== TG 16:0_18:2_20:5 ==

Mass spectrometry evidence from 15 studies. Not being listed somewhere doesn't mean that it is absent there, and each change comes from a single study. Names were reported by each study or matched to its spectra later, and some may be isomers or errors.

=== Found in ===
- liver (Mus musculus) — 4 studies
- blood plasma (Mus musculus) — 2 studies
- basal ganglia (Mus musculus) — 2 studies
- cerebellum (Mus musculus) — 2 studies
- cerebral cortex (Mus musculus) — 2 studies
- hippocampus (Mus musculus) — 2 studies
- hypothalamus (Mus musculus) — 2 studies
- medulla (Mus musculus) — 2 studies
- midbrain (Mus musculus) — 2 studies
- olfactory bulb (Mus musculus) — 2 studies
- pons (Mus musculus) — 2 studies
- thalamus (Mus musculus) — 2 studies
- whole body (Haemonchus contortus) — 1 study
- MDA-MB-468 cells (Homo sapiens) — 1 study
- bone (Homo sapiens) — 1 study
- eye (Mus musculus) — 1 study
- small intestine (Mus musculus) — 1 study
- retina (Mus musculus) — 1 study
- liver tumor (Mus musculus) — 1 study
- pancreatic tumor cancer cells (Mus musculus) — 1 study
- brain (Mus musculus) — 1 study

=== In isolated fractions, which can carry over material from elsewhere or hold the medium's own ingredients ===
- skeletal muscle, mitochondria (Mus musculus) — 1 study
- blood plasma, lipoprotein fractions (Mus musculus) — 1 study

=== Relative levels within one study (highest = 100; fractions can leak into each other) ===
- Mus musculus: hypothalamus 100, medulla 98, cerebellum 97, olfactory bulb 95, down to thalamus 47

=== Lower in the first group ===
- liver of 8-10 week old male C57BL/6J mice; Fads2 knockout vs wild type: 1.6-fold (n=3)